## scyllo-inositol 2-dehydrogenase (NAD(+)) (iolX) in Bacillus subtilis

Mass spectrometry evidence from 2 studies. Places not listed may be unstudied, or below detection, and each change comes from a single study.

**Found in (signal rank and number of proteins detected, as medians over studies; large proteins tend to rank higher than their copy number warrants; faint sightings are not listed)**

* pellicle biofilm | no. 1200 of 2500 (1 study)

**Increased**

* 3% ethanol (60 min) vs untreated, in stressosome deletion strain, in Bacillus subtilis PY79 cells with clean deletion of rsbRA-rsbS and all other stressosome components: quantified only in Deletion ethanol (n=3)
* 3% ethanol (60 min) vs untreated, in rsbRA/rsbS stop-codon strain, in Bacillus subtilis PY79 cells with stop codons in rsbRA and rsbS and deletion of other stressosome components: quantified only in Stop ethanol (n=3)